# Tebufenpyrad versus solvent control: secretome of primary rat hepatocytes

Primary rat hepatocytes were treated for 24 hours with 2 µM of the complex I inhibitor tebufenpyrad in 1% DMSO, or with 1% DMSO alone. The culture media were then collected and their proteins compared by label-free mass spectrometry. Tebufenpyrad blocks mitochondrial NADH:ubiquinone oxidoreductase and is used as a pesticide.

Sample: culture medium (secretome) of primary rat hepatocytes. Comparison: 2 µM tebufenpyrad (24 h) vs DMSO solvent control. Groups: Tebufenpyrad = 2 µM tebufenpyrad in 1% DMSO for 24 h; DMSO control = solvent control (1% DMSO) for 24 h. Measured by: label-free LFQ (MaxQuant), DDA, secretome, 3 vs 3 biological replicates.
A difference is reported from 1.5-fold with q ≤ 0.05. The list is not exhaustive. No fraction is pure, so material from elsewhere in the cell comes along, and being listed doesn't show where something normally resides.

Of 723 proteins tested, 5 were higher and 2 lower in “Tebufenpyrad” than in “DMSO control”.

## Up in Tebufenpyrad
Mbl2 (Mannose-binding protein C): 3.6x; Pgrmc1 (Membrane-associated progesterone receptor component 1): 1.7x; Hao1 (2-Hydroxyacid oxidase 1): 1.5x; Sult1a1 (Sulfotransferase 1A1): 1.5x; Pecr (Peroxisomal trans-2-enoyl-CoA reductase): 1.5x.

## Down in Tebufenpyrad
A2m (Alpha-2-macroglobulin): 2.5x; Cox6b1: 1.6x.

Few proteins in the medium pass the test for change. Mannose-binding lectin rises and alpha-2-macroglobulin falls. The other proteins that rise are intracellular (the enzymes Hao1, Pecr and Sult1a1, and the membrane protein Pgrmc1), so their presence in the medium may reflect release from damaged cells rather than secretion.